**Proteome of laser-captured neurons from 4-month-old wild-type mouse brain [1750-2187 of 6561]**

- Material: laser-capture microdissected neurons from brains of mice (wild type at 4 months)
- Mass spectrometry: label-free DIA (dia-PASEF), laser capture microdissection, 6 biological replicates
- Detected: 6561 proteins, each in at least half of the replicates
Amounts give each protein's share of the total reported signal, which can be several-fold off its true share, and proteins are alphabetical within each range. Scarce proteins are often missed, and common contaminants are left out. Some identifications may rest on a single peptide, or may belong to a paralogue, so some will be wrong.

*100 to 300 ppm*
- Dbnl – Drebrin-like protein

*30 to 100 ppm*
- Aacs – Acetoacetyl-CoA synthetase
- Abcb7 – Iron-sulfur clusters transporter ABCB7, mitochondrial
- Abcd3 – ATP-binding cassette sub-family D member 3
- Abcf1 – ATP-binding cassette sub-family F member 1
- Abtb3 – Ankyrin repeat- and BTB/POZ domain-containing protein 3
- Acadm – Medium-chain specific acyl-CoA dehydrogenase, mitochondrial
- Acadvl – Very long-chain specific acyl-CoA dehydrogenase, mitochondrial
- Acp1 – Low molecular weight phosphotyrosine protein phosphatase
- Actl6b – Actin-like protein 6B
- Actr10 – Actin-related protein 10
- Adar – Double-stranded RNA-specific adenosine deaminase
- Adcy5 – Adenylate cyclase type 5
- Adgrb1 – Adhesion G protein-coupled receptor B1
- Adgrl3 – Adhesion G protein-coupled receptor L3
- Adk – Adenosine kinase
- Aftph – Aftiphilin
- Agl – Glycogen debranching enzyme
- Aimp1 – Aminoacyl tRNA synthase complex-interacting multifunctional protein 1
- Aimp2 – Aminoacyl tRNA synthase complex-interacting multifunctional protein 2
- Aip – AH receptor-interacting protein
- Ajm1 – Apical junction component 1 homolog
- Akap8l – A-kinase anchor protein 8-like
- Akr1b10 – Aldo-keto reductase family 1, member B10
- Alcam – CD166 antigen
- Aldh1b1 – Aldehyde dehydrogenase X, mitochondrial
- Aldh1l2 – Mitochondrial 10-formyltetrahydrofolate dehydrogenase
- Amfr – E3 ubiquitin-protein ligase AMFR
- Amigo1 – Amphoterin-induced protein 1
- Ankrd46 – Ankyrin repeat domain-containing protein 46
- Anxa2 – Annexin A2
- Apbb1 – Amyloid beta precursor protein binding family B member 1
- Aprt – Adenine phosphoribosyltransferase
- Araf – non-specific serine/threonine protein kinase
- Arl6ip1 – ADP-ribosylation factor-like protein 6-interacting protein 1
- Armc1 – Armadillo repeat-containing protein 1
- Asl – Argininosuccinate lyase
- Atg2b – Autophagy-related protein 2 homolog B
- Atg7 – Ubiquitin-like modifier-activating enzyme ATG7
- Atp6v0c – V-type proton ATPase 16 kDa proteolipid subunit c
- Atxn10 – Ataxin-10
- Atxn2l – Ataxin-2-like protein
- Auh – Methylglutaconyl-CoA hydratase, mitochondrial
- B4galnt3 – Beta-1,4-N-acetylgalactosaminyltransferase 3
- Bcat1 – Branched-chain-amino-acid aminotransferase
- Bcs1l – Mitochondrial chaperone BCS1
- Brox – BRO1 domain-containing protein BROX
- C2cd2l – Phospholipid transfer protein C2CD2L
- Cacna1a – Voltage-dependent P/Q-type calcium channel subunit alpha-1A
- Cacna2d2 – Voltage-dependent calcium channel subunit alpha-2/delta-2
- Cacnb4 – Voltage-dependent L-type calcium channel subunit beta-4
- Cadm1 – Cell adhesion molecule 1
- Capn5 – Calpain-5
- Cbr1 – Carbonyl reductase [NADPH] 1
- Ccdc127 – Coiled-coil domain-containing protein 127
- Ccdc177 – Coiled-coil domain-containing protein 177
- Ccdc92 – Coiled-coil domain-containing protein 92
- Ccny – Cyclin-Y
- Cdh10 – Cadherin-10
- Chd3 – DNA helicase
- Chd5 – DNA helicase
- Chek1 – Serine/threonine-protein kinase Chk1
- Chm – Rab proteins geranylgeranyltransferase component A 1
- Chmp7 – Charged multivesicular body protein 7
- Cirbp – Cold-inducible RNA-binding protein
- Clcn6 – H(+)/Cl(-) exchange transporter 6
- Clint1 – Clathrin interactor 1
- Clvs2 – Clavesin-2
- Cmpk2 – UMP-CMP kinase 2, mitochondrial
- Cndp2 – Cytosolic non-specific dipeptidase
- Cnn3 – Calponin-3
- Cnpy2 – Protein canopy homolog 2
- Commd3 – COMM domain-containing protein 3
- Copg1 – Coatomer subunit gamma-1
- Copg2 – Coatomer subunit gamma-2
- Cops3 – COP9 signalosome complex subunit 3
- Cops7a – COP9 signalosome complex subunit 7a
- Cops8 – COP9 signalosome complex subunit 8
- Coro7 – Coronin-7
- Cpsf6 – Cleavage and polyadenylation specificity factor subunit 6
- Creld1 – Protein disulfide isomerase Creld1
- Crk – Adapter molecule crk
- Cryl1 – Lambda-crystallin homolog
- Csde1 – Cold shock domain-containing protein E1
- Csmd2 – CUB and Sushi multiple domains 2
- Csnk1e – Casein kinase I isoform epsilon
- Csrp1 – Cysteine and glycine-rich protein 1
- Ctbp2 – C-terminal-binding protein 2
- Ctnnd1 – Catenin delta-1
- Ctnnd2 – Catenin delta-2
- Ctsb – Cathepsin B
- Ctsd – Cathepsin D
- Cul1 – Cullin-1
- Cyb5a – Cytochrome b5
- Cyb5b – Cytochrome b5 type B
- Cyth1 – Cytohesin-1
- Dars2 – Aspartate--tRNA ligase, mitochondrial
- Dbt – Lipoamide acyltransferase component of branched-chain alpha-keto acid dehydrogenase complex, mitochondrial
- Ddx1 – ATP-dependent RNA helicase DDX1
- Ddx42 – ATP-dependent RNA helicase DDX42
- Ddx46 – Probable ATP-dependent RNA helicase DDX46
- Dhrs4 – Dehydrogenase/reductase SDR family member 4
- Dnaja1 – DnaJ homolog subfamily A member 1
- Dnajb11 – DnaJ homolog subfamily B member 11
- Dnajc5 – DnaJ homolog subfamily C member 5
- Dnal1 – Dynein axonemal light chain 1
- Dnm2 – Dynamin-2
- Dock3 – Dedicator of cytokinesis protein 3
- Dolk – Dolichol kinase
- Dtymk – Thymidylate kinase
- Dzank1 – Double zinc ribbon and ankyrin repeat-containing protein 1
- Echdc1 – Ethylmalonyl-CoA decarboxylase
- Ecsit – Evolutionarily conserved signaling intermediate in Toll pathway, mitochondrial
- Efr3b – Protein EFR3 homolog B
- Ehd4 – EH domain-containing protein 4
- Eif2b3 – Translation initiation factor eIF2B subunit gamma
- Eif3e – Eukaryotic translation initiation factor 3 subunit E
- Eif5a2 – Eukaryotic translation initiation factor 5A-2
- Elapor2 – Endosome/lysosome-associated apoptosis and autophagy regulator family member 2
- Elmo2 – Engulfment and cell motility protein 2
- Elob – Elongin-B
- Eloc – Elongin-C
- Elovl4 – Very long chain fatty acid elongase 4
- Emc1 – ER membrane protein complex subunit 1
- Emc7 – Endoplasmic reticulum membrane protein complex subunit 7
- Emc8 – ER membrane protein complex subunit 8
- Entpd2 – Ectonucleoside triphosphate diphosphohydrolase 2
- Epg5 – Ectopic P granules protein 5 homolog
- Erp44 – Endoplasmic reticulum resident protein 44
- Etfb – Electron transfer flavoprotein subunit beta
- Exoc3 – Exocyst complex component 3
- Exoc5 – Exocyst complex component 5
- Exoc6b – Exocyst complex component 6B
- Exoc8 – Exocyst complex component 8
- F3 – Tissue factor
- Fech – Ferrochelatase, mitochondrial
- Fkbp1a – Peptidyl-prolyl cis-trans isomerase FKBP1A
- Flad1 – FAD synthase
- Fmr1 – Fragile X messenger ribonucleoprotein 1
- Frrs1l – DOMON domain-containing protein FRRS1L
- Fry – Protein furry homolog
- Fxyd7 – FXYD domain-containing ion transport regulator 7
- Gabra5 – Gamma-aminobutyric acid receptor subunit alpha-5
- Galk1 – Galactokinase
- Ganab – Neutral alpha-glucosidase AB
- Gar1 – H/ACA ribonucleoprotein complex subunit 1
- Gclm – Glutamate--cysteine ligase regulatory subunit
- Gcn1 – Stalled ribosome sensor GCN1
- Gfap – Glial fibrillary acidic protein
- Gfod1 – Glucose-fructose oxidoreductase domain-containing protein 1
- Gga2 – ADP-ribosylation factor-binding protein GGA2
- Gm20521 – Predicted gene 20521
- Gmcl2 – Germ cell-less protein-like 2
- Gmppb – Mannose-1-phosphate guanylyltransferase catalytic subunit beta
- Golph3 – Golgi phosphoprotein 3
- Gpaa1 – GPI-anchor transamidase component GPAA1
- Gpc1 – Glypican-1
- Gpr162 – Probable G-protein coupled receptor 162
- Gps1 – G protein pathway suppressor 1
- Gpx1 – Glutathione peroxidase 1
- Grb2 – Growth factor receptor-bound protein 2
- Grik3 – Glutamate receptor ionotropic, kainate 3
- Grm7 – Metabotropic glutamate receptor 7
- Grpel1 – GrpE protein homolog 1, mitochondrial
- Gsk3a – Glycogen synthase kinase-3 alpha
- Gsta4 – Glutathione S-transferase A4
- Gucy1a2 – guanylate cyclase
- H1f10 – H1.10 linker histone
- Hal – Histidine ammonia-lyase
- Hdac11 – Histone deacetylase 11
- Hint3 – Adenosine 5'-monophosphoramidase HINT3
- Hprt1 – Hypoxanthine-guanine phosphoribosyltransferase
- Htra2 – Serine protease HTRA2, mitochondrial
- Igsf9b – Protein turtle homolog B
- Ik – Protein Red
- Ikbkb – Inhibitor of nuclear factor kappa-B kinase subunit beta
- Impa1 – Inositol monophosphatase 1
- Impact – Protein IMPACT
- Iqsec3 – IQ motif and SEC7 domain-containing protein 3
- Irf2bpl – Probable E3 ubiquitin-protein ligase IRF2BPL
- Irgq – Immunity-related GTPase family Q protein
- Kcna6 – Potassium voltage-gated channel subfamily A member 6
- Kcnb1 – Potassium voltage-gated channel subfamily B member 1
- Kcnip4 – Kv channel-interacting protein 4
- Kcnj4 – Inward rectifier potassium channel 4
- Kctd8 – BTB/POZ domain-containing protein KCTD8
- Kif3a – Kinesin-like protein KIF3A
- Klc1 – Kinesin light chain
- Ktn1 – Kinectin
- L1cam – Neural cell adhesion molecule L1
- L3mbtl3 – Lethal(3)malignant brain tumor-like protein 3
- Lactb – Serine beta-lactamase-like protein LACTB, mitochondrial
- Lamtor3 – Ragulator complex protein LAMTOR3
- Letmd1 – LETM1 domain-containing protein 1
- Lin7c – Protein lin-7 homolog C
- Llgl1 – Lethal(2) giant larvae protein homolog 1
- Lrp4 – Low-density lipoprotein receptor-related protein 4
- Lrpap1 – Alpha-2-macroglobulin receptor-associated protein
- Lrrc47 – Leucine-rich repeat-containing protein 47
- Lsm4 – U6 snRNA-associated Sm-like protein LSm4
- Lta4h – Leukotriene A-4 hydrolase
- Lyrm4 – LYR motif-containing protein 4
- Lyz1 – Lysozyme C-1
- Macrod1 – ADP-ribose glycohydrolase MACROD1
- Maea – E3 ubiquitin-protein transferase MAEA
- Magoh/Magohb – Protein mago nashi homolog
- Maip1 – m-AAA protease-interacting protein 1, mitochondrial
- Maob – Amine oxidase [flavin-containing] B
- Map6d1 – MAP6 domain-containing protein 1
- Mapre1 – Microtubule-associated protein RP/EB family member 1
- Marcks – Myristoylated alanine-rich C-kinase substrate
- Mars1 – Methionine--tRNA ligase, cytoplasmic
- Mat2a – S-adenosylmethionine synthase isoform type-2
- Mef2c – Myocyte-specific enhancer factor 2C
- Mettl26 – Methyltransferase-like 26
- Mfn2 – Mitofusin-2
- Mfsd4a – Major facilitator superfamily domain-containing protein 4A
- Mgll – Monoglyceride lipase
- Micu3 – Calcium uptake protein 3, mitochondrial
- Mindy2 – Ubiquitin carboxyl-terminal hydrolase MINDY-2
- Mink1 – Misshapen-like kinase 1
- Mob2 – MOB kinase activator 2
- Mpi – Mannose-6-phosphate isomerase
- Mpp1 – 55 kDa erythrocyte membrane protein
- Mprip – Myosin phosphatase Rho interacting protein
- Mrpl22 – Large ribosomal subunit protein uL22m
- Mrps14 – Small ribosomal subunit protein uS14m
- Mrps24 – Small ribosomal subunit protein uS3m
- Mrps27 – Small ribosomal subunit protein mS27
- Msi2 – RNA-binding protein Musashi homolog 2
- Msmo1 – Methylsterol monooxygenase 1
- Mtarc2 – Mitochondrial amidoxime reducing component 2
- Mtdh – Protein LYRIC
- Mtmr1 – Phosphatidylinositol-3-phosphate phosphatase MTMR1
- Mul1 – Mitochondrial ubiquitin ligase activator of NFKB 1
- Myg1 – MYG1 exonuclease
- Myh9 – Myosin-9
- Myo1c – Unconventional myosin-Ic
- Myo6 – Unconventional myosin-VI
- Ncln – BOS complex subunit NCLN
- Nde1 – Nuclear distribution protein nudE homolog 1
- Ndrg1 – Protein NDRG1
- Ndufaf4 – NADH dehydrogenase [ubiquinone] 1 alpha subcomplex assembly factor 4
- Ndufb11 – NADH dehydrogenase [ubiquinone] 1 beta subcomplex subunit 11, mitochondrial
- Nebl – LIM zinc-binding domain-containing Nebulette
- Necab2 – N-terminal EF-hand calcium-binding protein 2
- Nedd4 – E3 ubiquitin-protein ligase NEDD4
- Nedd8 – Ubiquitin-like protein NEDD8
- Nfrkb – Nuclear factor related to kappa-B-binding protein
- Nrgn – Neurogranin
- Nrm – Nurim
- Nsdhl – Sterol-4-alpha-carboxylate 3-dehydrogenase, decarboxylating
- Nsmf – NMDA receptor synaptonuclear signaling and neuronal migration factor
- Ntrk3 – NT-3 growth factor receptor
- Nup205 – Nucleoporin 205
- Olfm2 – Noelin-2
- Os9 – Protein OS-9
- Osbpl1a – Oxysterol-binding protein-related protein 1
- P2ry12 – P2Y purinoceptor 12
- Paics – Bifunctional phosphoribosylaminoimidazole carboxylase/phosphoribosylaminoimidazole succinocarboxamide synthetase
- PAK1b – (S2) Customer Sequence babisgrp_110824_KGID2
- Pak3 – Serine/threonine-protein kinase PAK 3
- Pcdhgc3 – Protocadherin gamma C3
- Pde12 – 2',5'-phosphodiesterase 12
- Pdk2 – [Pyruvate dehydrogenase (acetyl-transferring)] kinase isozyme 2, mitochondrial
- Pef1 – Peflin
- Pex14 – Peroxisomal membrane protein PEX14
- Pex5 – Peroxisomal targeting signal 1 receptor
- Pfdn1 – Prefoldin subunit 1
- Pgam1 – Phosphoglycerate mutase 1
- Pgap1 – GPI inositol-deacylase
- Pgbd5 – PiggyBac transposable element-derived protein 5
- Pgd – 6-phosphogluconate dehydrogenase, decarboxylating
- Pgs1 – CDP-diacylglycerol--glycerol-3-phosphate 3-phosphatidyltransferase, mitochondrial
- Pias4 – E3 SUMO-protein ligase PIAS4
- Pik3c3 – Phosphatidylinositol 3-kinase catalytic subunit type 3
- Pitpnm2 – Membrane-associated phosphatidylinositol transfer protein 2
- Plcb3 – 1-phosphatidylinositol 4,5-bisphosphate phosphodiesterase beta-3
- Plcxd3 – PI-PLC X domain-containing protein 3
- Plxna2 – Plexin-A2
- Plxnb1 – Plexin-B1
- Pnp – Purine nucleoside phosphorylase
- Ppm1h – Protein phosphatase 1H
- Ppp1r12a – Protein phosphatase 1 regulatory subunit 12A
- Ppp1r9a – Protein phosphatase 1, regulatory subunit 9A
- Ppp2r5b – Serine/threonine-protein phosphatase 2A 56 kDa regulatory subunit beta isoform
- Prkag2 – 5'-AMP-activated protein kinase subunit gamma-2
- Prmt8 – Protein arginine N-methyltransferase 8
- Prodh – Proline dehydrogenase 1, mitochondrial
- Prpf6 – Pre-mRNA-processing factor 6
- Prr7 – Proline-rich protein 7
- Prrt3 – Proline-rich transmembrane protein 3
- Psip1 – PC4 and SFRS1-interacting protein
- Psma1 – Proteasome subunit alpha type-1
- Psmb1 – Proteasome subunit beta type-1
- Psmd12 – 26S proteasome non-ATPase regulatory subunit 12
- Psmd5 – 26S proteasome non-ATPase regulatory subunit 5
- Psme3 – Proteasome activator complex subunit 3
- Psph – Phosphoserine phosphatase
- Ptpn9 – Tyrosine-protein phosphatase non-receptor type 9
- Pum1 – Pumilio homolog 1
- Pycr2 – Pyrroline-5-carboxylate reductase 2
- Pycr3 – Pyrroline-5-carboxylate reductase 3
- Q8C3W1 – Uncharacterized protein C1orf198 homolog
- Rab15 – Ras-related protein Rab-15
- Rab22a – Ras-related protein Rab-22A
- Rab33a – Ras-related protein Rab-33A
- Rab4a – Ras-related protein Rab-4A
- Rab4b – Ras-related protein Rab-4B
- Rab8b – Ras-related protein Rab-8B
- Rabgap1 – Rab GTPase-activating protein 1
- Rac3 – Ras-related C3 botulinum toxin substrate 3
- Ralgapb – Ral GTPase-activating protein subunit beta
- Ralyl – RNA-binding Raly-like protein
- Ran – GTP-binding nuclear protein Ran
- Rangap1 – Ran GTPase-activating protein 1
- Rap1gap – Rap1 GTPase-activating protein 1
- Rasgrf2 – Ras-specific guanine nucleotide-releasing factor 2
- Rcan1 – Calcipressin-1
- Rcc1 – Regulator of chromosome condensation
- Rcn2 – Reticulocalbin-2
- Relch – RAB11-binding protein RELCH
- Reps2 – RalBP1-associated Eps domain-containing protein 2
- Rida – 2-iminobutanoate/2-iminopropanoate deaminase
- Rnf14 – E3 ubiquitin-protein ligase RNF14
- Rnh1 – Ribonuclease inhibitor
- Rpl10 – Large ribosomal subunit protein uL16
- Rpl37a – Large ribosomal subunit protein eL43
- Rpl39 – Large ribosomal subunit protein eL39
- Rpl5 – Large ribosomal subunit protein uL18
- Rprd1a – Regulation of nuclear pre-mRNA domain-containing protein 1A
- Rps21 – Small ribosomal subunit protein eS21
- Rps5 – Small ribosomal subunit protein uS7
- Sap18 – Histone deacetylase complex subunit SAP18
- Sars1 – Serine--tRNA ligase, cytoplasmic
- Satb2 – DNA-binding protein SATB2
- Scamp1 – Secretory carrier-associated membrane protein 1
- Scfd1 – Sec1 family domain-containing protein 1
- Scrn3 – Secernin-3
- Sdhc – Succinate dehydrogenase cytochrome b560 subunit, mitochondrial
- Sdr39u1 – Epimerase family protein SDR39U1
- Sec24b – SEC24 homolog B, COPII coat complex component
- Sec61a2 – Protein transport protein Sec61 subunit alpha isoform 2
- Septin4 – Septin-4
- Sez6l – Seizure 6-like protein
- Sf3a1 – Splicing factor 3A subunit 1
- Sf3b3 – Splicing factor 3B subunit 3
- Sf3b5 – Splicing factor 3B subunit 5
- Sgsm1 – Small G protein signaling modulator 1
- Sh3bgrl – Adapter Sh3bgrl
- Sh3gl1 – Endophilin-A2
- Shc3 – Src homology 2 domain-containing transforming protein C3
- Shisa7 – Protein shisa-7
- Slc17a6 – Vesicular glutamate transporter 2
- Slc25a46 – Mitochondrial outer membrane protein SLC25A46
- Slc25a51 – Mitochondrial nicotinamide adenine dinucleotide transporter SLC25A51
- Slc30a3 – Probable proton-coupled zinc antiporter SLC30A3
- Slc37a4 – Solute carrier family 37 (glucose-6-phosphate transporter), member 4
- Slc39a10 – Zinc transporter ZIP10
- Slc7a14 – Solute carrier family 7 member 14
- Slc9a6 – Sodium/hydrogen exchanger 6
- Slitrk1 – SLIT and NTRK-like protein 1
- Sltm – SAFB-like transcription modulator
- Smarca4 – SWI/SNF-related matrix-associated actin-dependent regulator of chromatin subfamily A member 4
- Smarcb1 – SWI/SNF-related matrix-associated actin-dependent regulator of chromatin subfamily B member 1
- Smarcd1 – SWI/SNF-related matrix-associated actin-dependent regulator of chromatin subfamily D member 1
- Smim20 – Small integral membrane protein 20
- Snrpa1 – U2 small nuclear ribonucleoprotein A'
- Snrpd1 – Small nuclear ribonucleoprotein Sm D1
- Snx1 – Sorting nexin-1
- Sorbs1 – Sorbin and SH3 domain-containing protein 1
- Sorcs2 – VPS10 domain-containing receptor SorCS2
- Spcs1 – Signal peptidase complex subunit 1
- Srp54 – Signal recognition particle subunit SRP54
- Srpk1 – SRSF protein kinase 1
- Srrm2 – Serine/arginine repetitive matrix protein 2
- Ssr3 – Translocon-associated protein subunit gamma
- Ssrp1 – FACT complex subunit SSRP1
- Strip1 – Striatin-interacting protein 1
- Strn – Striatin
- Stt3b – Dolichyl-diphosphooligosaccharide--protein glycosyltransferase subunit STT3B
- Stx16 – Syntaxin-16
- Stx6 – Syntaxin-6
- Stx8 – Syntaxin-8
- Sugt1 – Protein SGT1 homolog
- Sult4a1 – Sulfotransferase 4A1
- Supt6h – Transcription elongation factor SPT6
- Sybu – Syntabulin
- Synj2bp – Synaptojanin-2-binding protein
- Tanc2 – Protein TANC2
- Taok3 – Serine/threonine-protein kinase TAO3
- Tcerg1 – Transcription elongation regulator 1
- Thrap3 – Thyroid hormone receptor-associated protein 3
- Timm13 – Mitochondrial import inner membrane translocase subunit Tim13
- Timm29 – Mitochondrial import inner membrane translocase subunit Tim29
- Timm44 – Mitochondrial import inner membrane translocase subunit TIM44
- Tk2 – Thymidine kinase 2, mitochondrial
- Tmem126a – Transmembrane protein 126A
- Tmem132b – Transmembrane protein 132B
- Tnip1 – TNFAIP3-interacting protein 1
- Tnks1bp1 – 182 kDa tankyrase-1-binding protein
- Tns1 – Tensin 1
- Tollip – Toll-interacting protein
- Tom1 – Target of myb1 trafficking protein
- Top1 – DNA topoisomerase 1
- Tpd52l2 – Tumor protein D52-like 2
- Tra2a – Transformer-2 protein homolog alpha
- Trim2 – Tripartite motif-containing protein 2
- Trim3 – Tripartite motif-containing protein 3
- Trnt1 – CCA tRNA nucleotidyltransferase 1, mitochondrial
- Tsg101 – Tumor susceptibility gene 101 protein
- Tsnax – Translin-associated protein X
- Tusc2 – Tumor suppressor candidate 2
- Txndc5 – Thioredoxin domain-containing protein 5
- Txnrd1 – Thioredoxin reductase 1, cytoplasmic
- Uba2 – SUMO-activating enzyme subunit 2
- Ubap2l – Ubiquitin-associated protein 2-like
- Ube2d1 – Ubiquitin-conjugating enzyme E2 D1
- Ubl4a – Ubiquitin-like protein 4A
- Ubqln1 – Ubiquilin-1
- uc033jol.1
- Uggt1 – UDP-glucose:glycoprotein glucosyltransferase 1
- Unc13a – Protein unc-13 homolog A
- Uqcc1 – Ubiquinol-cytochrome c reductase complex assembly factor 1
- Usp10 – Ubiquitin carboxyl-terminal hydrolase 10
- Vamp7 – Vesicle-associated membrane protein 7
- Vkorc1 – Vitamin K epoxide reductase complex subunit 1
- Vps13a – Intermembrane lipid transfer protein VPS13A
- Vps45 – Vacuolar protein sorting-associated protein 45
- Vps50 – Syndetin
- Wasf2 – Actin-binding protein WASF2
- Wdr82 – WD repeat-containing protein 82
- Wfs1 – Wolframin
- Wnk2 – Serine/threonine-protein kinase WNK2
- Yme1l1 – ATP-dependent zinc metalloprotease YME1L1
- Zc3h7b – Zinc finger CCCH type containing 7B
- Zer1 – Protein zer-1 homolog
- Zfr – Zinc finger RNA-binding protein